**CL 82:11**

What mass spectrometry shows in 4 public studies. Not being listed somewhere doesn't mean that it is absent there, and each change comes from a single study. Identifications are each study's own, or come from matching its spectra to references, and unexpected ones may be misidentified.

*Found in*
A375 cells (Homo sapiens)  1 study
sciatic nerve (Mus musculus)  1 study
kidney (Mus musculus)  1 study

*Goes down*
vemurafenib-resistant vs parental, in human A375 melanoma cells: 2.3-fold (n=4)
30 days after rotator cuff tear vs before tear, in left supraspinatus muscle of rats: 2.3-fold (n=5)
60 days after rotator cuff tear vs before tear, in left supraspinatus muscle of rats: 1.9-fold (n=5)